I79_019099, Fermitin family-like 2 in Cricetulus griseus

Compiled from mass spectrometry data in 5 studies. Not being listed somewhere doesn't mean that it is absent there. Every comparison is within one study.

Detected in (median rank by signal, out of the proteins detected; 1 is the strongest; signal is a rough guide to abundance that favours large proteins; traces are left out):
  CHO-K1 cells  rank 400 of 4400 (3 studies, 340 to 1200)
  CHO-K1GS cells  rank 1600 of 4700 (1 study)
  V79 cells  rank 1400 of 2200 (1 study)

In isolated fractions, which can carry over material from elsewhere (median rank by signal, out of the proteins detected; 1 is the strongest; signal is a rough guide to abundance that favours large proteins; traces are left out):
  CHO cells, subcellular fractions pooled  rank 1200 of 4600 (1 study)